# Homo sapiens ZC2HC1A, Zinc finger C2HC domain-containing protein 1A (entries 1 to 200 of 401)

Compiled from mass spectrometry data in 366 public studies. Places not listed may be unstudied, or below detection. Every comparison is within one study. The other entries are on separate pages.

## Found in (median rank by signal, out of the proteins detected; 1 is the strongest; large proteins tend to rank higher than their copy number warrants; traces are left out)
- brain organoids (Homo sapiens with Oropouche virus) [#260 of 5200 (1 study)]
- iPSC-derived neuronal cells [#440 of 7600 (1 study)]
- midbrain organoids [#600 of 6300 (1 study)]
- pluripotent stem cell-derived neurons [#520 of 4100 (1 study)]
- iPSC-derived neural cells [#760 of 8300 (1 study)]
- iPSC-derived dopaminergic neurons [#830 of 8800 (1 study)]
- mammary xenograft tumor (Homo sapiens with Mus musculus) [#900 of 8100 (1 study)]
- neurons [#880 of 5800 (1 study)]
- SK-BR-3 cells [#900 of 5700 (2 studies, 800 to 1000)]
- telencephalic organoids [#1000 of 5900 (1 study)]
- cancer cell lines [#1200 of 7300 (1 study)]
- double-positive cells [#1000 of 5800 (1 study)]
- hippocampal graft (Homo sapiens with Mus musculus) [#1300 of 7600 (1 study)]
- Ishikawa cells [#1200 of 6800 (1 study)]
- frontal cortex [#1000 of 4100 (3 studies, 920 to 2000)]
- iPSC-derived midbrain dopaminergic neurons [#1300 of 6800 (2 studies, 1100 to 1500)]
- SNU-C5 cells (Homo sapiens with Escherichia coli) [#1600 of 9100 (1 study)]
- RD cells (Homo sapiens with Enterovirus A71) [#870 of 2600 (1 study)]
- entorhinal cortex [#1200 of 4800 (1 study)]
- CA1 region of hippocampus [#1200 of 5300 (1 study)]
- SNU-C5 cells [#1500 of 8000 (1 study)]
- NCI-H660 cells [#1700 of 9500 (1 study)]
- premotor cortex [#1100 of 3700 (1 study)]
- cortical organoids [#1200 of 4900 (4 studies, 760 to 2000)]
- white matter [#1500 of 6900 (1 study)]
- KCNR cells [#1800 of 8700 (1 study)]
- LM2 cells [#1600 of 7400 (1 study)]
- perirhinal cortex [#1300 of 4900 (1 study)]
- iPSC-derived neurons [#1600 of 6800 (6 studies, 580 to 4300)]
- hippocampus [#1300 of 4200 (3 studies, 1000 to 1500)]
- LNCaP AI cells [#1600 of 6700 (1 study)]
- medulloblastoma tumor [#1900 of 8300 (1 study)]
- nasal epithelium ALI culture [#1400 of 4300 (1 study)]
- chorionic villi [#820 of 1500 (1 study)]
- tumor [#1700 of 6200 (1 study)]
- cerebral organoids [#1700 of 6100 (7 studies, 1100 to 2700)]
- mammary epithelial and breast cancer cell lines [#1400 of 4300 (1 study)]
- mesangial cells [#1800 of 6800 (1 study)]
- AMO-1 cells [#1200 of 2600 (1 study)]
- prefrontal cortex [#1600 of 5100 (2 studies, 1100 to 2200)]
- dorsolateral prefrontal cortex [#1200 of 2800 (1 study)]
- HFFF2 cells (Homo sapiens with Human betaherpesvirus 5) [#1900 of 6800 (1 study)]
- nasal epithelium ALI culture (Homo sapiens with Severe acute respiratory syndrome coronavirus 2) [#1500 of 4300 (1 study)]
- fibroblasts (Homo sapiens with Murine respirovirus) [#2000 of 7300 (1 study)]
- MAST109 cells [#2200 of 8700 (1 study)]
- HFFF2 cells [#2000 of 6700 (1 study)]
- MRC-5 cells [#1900 of 5900 (1 study)]
- MRC-5 cells (Homo sapiens with Simian adenovirus Y25 with Severe acute respiratory syndrome coronavirus 2) [#1900 of 5900 (1 study)]
- skin tumor [#2000 of 6500 (1 study)]
- cerebral cortex [#1900 of 5500 (5 studies, 1100 to 2000)]
- bone marrow plasma cells [#2000 of 5900 (1 study)]
- embryonic stem cells [#2500 of 9000 (3 studies, 1700 to 4400)]
- SK-N-BE(2) cells (Homo sapiens with Human alphaherpesvirus 3) [#1900 of 5600 (1 study)]
- A-498 cells [#2200 of 7400 (1 study)]
- D283 Med cells [#2600 of 9600 (1 study)]
- neuroblastoma cells [#1600 of 3800 (1 study)]
- OVCAR-8 cells [#2100 of 6600 (1 study)]
- induced neurons [#2000 of 5900 (5 studies, 440 to 2700)]
- A549 cells (Homo sapiens with Simian adenovirus Y25 with Severe acute respiratory syndrome coronavirus 2) [#2200 of 6400 (1 study)]
- neural progenitor cells [#2300 of 7300 (3 studies, 2200 to 3300)]
- HFFF-TERT fibroblasts (Homo sapiens with human cytomegalovirus) [#2300 of 7300 (1 study)]
- foreskin fibroblasts [#2300 of 7200 (1 study)]
- small airway [#1400 of 2600 (1 study)]
- HFFF-TERT fibroblasts (Homo sapiens with Human betaherpesvirus 5) [#2300 of 7000 (2 studies, 1900 to 2800)]
- SK-N-BE(2) cells [#2300 of 6600 (2 studies, 2200 to 2300)]
- KM12 cells [#1800 of 4300 (1 study)]
- SK-N-SH cells (Homo sapiens with Severe acute respiratory syndrome coronavirus 2) [#1900 of 4600 (1 study)]
- ovarian clear cell carcinoma cells [#2200 of 6100 (1 study)]
- BT-549 cells [#2400 of 7000 (3 studies, 2100 to 2600)]
- iPSC-derived astrocytes (Homo sapiens with JC polyomavirus) [#2500 of 7600 (1 study)]
- embryoid bodies [#2400 of 7200 (1 study)]
- iPSC-derived astrocytes [#2400 of 6900 (3 studies, 1900 to 4300)]
- fibroblasts (Homo sapiens with human cytomegalovirus) [#2300 of 6600 (1 study)]
- osteoblasts [#2400 of 7100 (1 study)]
- BT-474 cells [#2200 of 5800 (4 studies, 1600 to 4000)]
- NB1 cells [#2700 of 8300 (2 studies, 1500 to 3800)]
- MCF7 and T47D cells [#2500 of 7400 (1 study)]
- low-grade serous ovarian carcinoma cell lines [#2200 of 5500 (1 study)]
- aortic smooth muscle cells [#2100 of 5300 (1 study)]
- U2OS cells [#2500 of 7400 (7 studies, 1500 to 3800)]
- fibroblasts [#2500 of 7000 (2 studies, 2000 to 3000)]
- pancreatic neuroendocrine neoplasm [#2500 of 7000 (1 study)]
- breast [#2300 of 5900 (1 study)]
- iPSC-derived myoblasts [#2300 of 5700 (1 study)]
- 1BR3-hTERT cells [#2600 of 7400 (1 study)]
- kidney tubular epithelial cells [#3000 of 9200 (1 study)]
- SeAx cells [#1800 of 3500 (1 study)]
- Mast97 cells [#2900 of 8700 (1 study)]
- bone marrow mesenchymal stem cells [#2700 of 7100 (1 study)]
- EBC-1 cells [#2700 of 7100 (1 study)]
- ARPE-19 cells [#2900 of 8300 (1 study)]
- T24 cells [#2800 of 7700 (2 studies, 1900 to 3800)]
- ABC-1 cells [#1900 of 3300 (1 study)]
- SH-SY5Y cells [#2900 of 8000 (10 studies, middle half 2000 to 3400)]
- Hs 578T cells [#2400 of 5600 (2 studies, 2000 to 2900)]
- cortical plate [#1600 of 2600 (1 study)]
- urothelial cells (Homo sapiens with BK polyomavirus) [#2800 of 7500 (1 study)]
- medulloblastoma [#2900 of 7700 (2 studies, 1800 to 3900)]
- urothelial cells [#2900 of 7500 (1 study)]
- iPSC-derived cortical neurons [#2500 of 5500 (2 studies, 2300 to 2700)]
- RC-K8 cells [#3000 of 7800 (1 study)]
- mesenchymal stem cells [#2800 of 6900 (2 studies, 2200 to 3400)]
- bronchoalveolar lavage fluid [#2300 of 4600 (1 study)]
- A549-hACE2 cells (Homo sapiens with Severe acute respiratory syndrome coronavirus 2) [#2800 of 6700 (1 study)]
- GSC456 glioblastoma stem cells [#2900 of 7000 (1 study)]
- iPSC-derived cardiac cells [#2800 of 6800 (1 study)]
- A549-hACE2 cells [#2800 of 6700 (1 study)]
- SW480 cells [#3200 of 8500 (3 studies, 2900 to 5300)]
- RKO cells [#2900 of 7100 (4 studies, 1400 to 4400)]
- substantia nigra [#2500 of 5000 (2 studies, 2400 to 2600)]
- SEM cells [#3200 of 8100 (1 study)]
- RD cells [#3200 of 7700 (2 studies, 2800 to 3500)]
- prostate tumor orthograft (Homo sapiens with Mus musculus) [#2000 of 3100 (1 study)]
- AC16 cells (Homo sapiens with Severe acute respiratory syndrome coronavirus 2) [#2400 of 4400 (1 study)]
- OKF6/TERT1 cells [#2300 of 4100 (1 study)]
- prostate cancer cells [#3600 of 9600 (1 study)]
- trophectoderm-like cells [#3400 of 8600 (1 study)]
- NCI-H1568 cells [#3100 of 7200 (1 study)]
- testis [#2800 of 5700 (1 study)]
- renal proximal tubular epithelial cells [#3300 of 7500 (1 study)]
- HFFF-TERT fibroblasts [#3100 of 6900 (2 studies, 2400 to 3900)]
- HLE-B3 cells [#2600 of 4600 (1 study)]
- SK-MEL-28 cells [#3900 of 11000 (1 study)]
- HFFF-TERT fibroblasts (Homo sapiens with Vaccinia virus) [#3200 of 6900 (2 studies, 2400 to 3900)]
- VCaP cells [#3000 of 6300 (2 studies, 3000 to 3100)]
- cultured breast cell line [#3200 of 6900 (1 study)]
- HEK293 cells [#3200 of 7200 (14 studies, middle half 2800 to 4200)]
- SK-OV-3 cells [#2400 of 3900 (1 study)]
- brain [#2700 of 5100 (3 studies, 2700 to 3200)]
- HCT116 cells [#3100 of 6700 (14 studies, middle half 2800 to 3900)]
- keratinocytes [#2400 of 3800 (1 study)]
- A375 cells [#3400 of 8000 (4 studies, 2900 to 5300)]
- renal proximal tubular epithelial cells (Homo sapiens with BK polyomavirus) [#3300 of 7500 (1 study)]
- motor cortex [#2100 of 3000 (1 study)]
- 22Rv1 cells [#3000 of 6100 (2 studies, 2300 to 3800)]
- osteosarcoma cells [#3300 of 7100 (1 study)]
- A549-ACE2 cells [#3100 of 6300 (1 study)]
- HEK293T cells [#3400 of 7600 (5 studies, 1900 to 6500)]
- breast tumor [#3200 of 6700 (1 study)]
- pericytes (Homo sapiens with Severe acute respiratory syndrome coronavirus 2) [#3200 of 6500 (1 study)]
- synovial fibroblasts [#3000 of 6000 (1 study)]
- SW620 cells [#3300 of 7200 (1 study)]
- retinal pigment epithelium [#3300 of 7100 (1 study)]
- valve interstitial cells [#3500 of 7600 (1 study)]
- PC-3 cells [#3400 of 7200 (6 studies, 1700 to 4700)]
- giant cell tumor of bone cells [#3400 of 7000 (1 study)]
- HCCLM3 cells [#3100 of 5800 (1 study)]
- HK-2 cells (Homo sapiens with Severe acute respiratory syndrome coronavirus 2) [#2700 of 4300 (1 study)]
- skin fibroblasts [#3500 of 7300 (2 studies, 3200 to 3800)]
- BE(2)-C cells [#3500 of 7400 (1 study)]
- temporal lobe [#2500 of 3800 (1 study)]
- BJ-5ta cells [#3300 of 6400 (1 study)]
- lymphoma cell lines [#3900 of 9100 (1 study)]
- dermal microvascular endothelial cells [#3400 of 6700 (2 studies, 3300 to 3500)]
- cardiac organoids [#2600 of 3900 (1 study)]
- A549-ACE2 cells (Homo sapiens with Severe acute respiratory syndrome coronavirus 2) [#3100 of 5500 (2 studies, 2900 to 3200)]
- A549 cells (Homo sapiens with Influenza A virus) [#3900 of 8800 (2 studies, 2500 to 5300)]
- TIG-3 cells [#3400 of 6700 (1 study)]
- H1299 cells [#3600 of 7300 (3 studies, 2400 to 4500)]
- hTERT RPE-1 cells [#3700 of 7800 (2 studies, 2500 to 4900)]
- pericytes (Homo sapiens with Human immunodeficiency virus 1 with Severe acute respiratory syndrome coronavirus 2) [#3400 of 6500 (1 study)]
- HUVEC [#3900 of 8500 (3 studies, 3300 to 5100)]
- parietal cortex [#2600 of 3700 (1 study)]
- HT-29 cells [#4000 of 8600 (2 studies, 1400 to 6500)]
- Panc 10.05 cells [#3200 of 5500 (1 study)]
- SK-MEL-147 cells [#3800 of 8000 (1 study)]
- lung [#4300 of 9800 (2 studies, 4000 to 4600)]
- OCI-Ly1 cells [#3900 of 7900 (1 study)]
- stem cell-derived islets [#3000 of 4700 (1 study)]
- HAP1 cells [#3700 of 7200 (4 studies, 3100 to 5800)]
- PANC-1 cells [#3900 of 7800 (3 studies, 2700 to 5100)]
- temporal cortex [#3200 of 5300 (1 study)]
- SKOV3-IP1 cells [#3500 of 6300 (1 study)]
- pericytes [#3600 of 6500 (1 study)]
- OV81.2 cells [#3800 of 7200 (1 study)]
- NCI-H2030 cells [#4000 of 7900 (1 study)]
- 1321N1 cells [#4600 of 11000 (1 study)]
- Calu-3 cells (Homo sapiens with Severe acute respiratory syndrome coronavirus 2) [#3900 of 7400 (1 study)]
- K029A cells [#3700 of 6600 (1 study)]
- colorectal cancer organoids [#3700 of 6400 (1 study)]
- MD55A3 cells [#4000 of 7700 (1 study)]
- bone marrow mesenchymal stromal cells [#3500 of 5800 (1 study)]
- dentate gyrus [#3200 of 4900 (1 study)]
- MDA-MB-231 cells [#4000 of 7300 (6 studies, 3700 to 5900)]
- kidney tubulointerstitium [#3800 of 6800 (1 study)]
- SNU-423 cells [#3800 of 6600 (1 study)]
- SUM159PT cells [#3700 of 6400 (2 studies, 3500 to 3900)]
- metastatic pancreatic ductal adenocarcinoma tumor [#3900 of 7000 (1 study)]
- A549-ACE2 cells (Homo sapiens with Severe acute respiratory syndrome-related coronavirus) [#3300 of 4800 (1 study)]
- ovarian tumor [#4400 of 8100 (2 studies, 4100 to 4600)]
- TT cells [#4300 of 8100 (1 study)]
- head and neck squamous cell carcinoma tumor [#4600 of 9200 (1 study)]
- IMR-90 cells [#4200 of 7500 (1 study)]
- lung tumor [#4000 of 6800 (2 studies, 3600 to 4500)]
- MM.1S cells [#4300 of 7600 (2 studies, 4000 to 4600)]
- Huh7 cells (Homo sapiens with MERS coronavirus) [#4100 of 6900 (1 study)]
- LNCaP cells [#4600 of 8800 (1 study)]
- HaCaT cells (Homo sapiens with Human alphaherpesvirus 1) [#3800 of 5800 (1 study)]
- Huh7 cells (Homo sapiens with SARS coronavirus) [#4000 of 6500 (1 study)]
- A549 cells [#4300 of 7400 (11 studies, middle half 3000 to 5000)]